ZMO0666 (DUF1318 domain-containing protein), Zymomonas mobilis

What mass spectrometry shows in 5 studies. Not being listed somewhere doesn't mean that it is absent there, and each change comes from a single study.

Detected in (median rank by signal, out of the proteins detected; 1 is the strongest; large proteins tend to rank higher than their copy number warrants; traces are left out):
  cultured cells | #800 of 1600 (3 studies, 660 to 840)

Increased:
  cellobiose-adapted growth vs glucose growth — cell pellets of Zymomonas mobilis ZM4 expressing Caulobacter crescentus glycosyl hydrolase GH3 — 2.1-fold (n=3)
  sucrose-adapted growth vs glucose growth — cell pellets of Zymomonas mobilis ZM4 expressing Caulobacter crescentus glycosyl hydrolase GH3 — 1.8-fold (n=3)
  aerobic vs anaerobic growth, rich medium, stationary phase — Zymomonas mobilis ZM4 cells grown in rich medium with glucose — 2.1-fold (n=3)

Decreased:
  oxygen exposure for 15 min vs anaerobic time zero — Zymomonas mobilis ZM4 cultures in minimal glucose medium — 1.5-fold (n=3)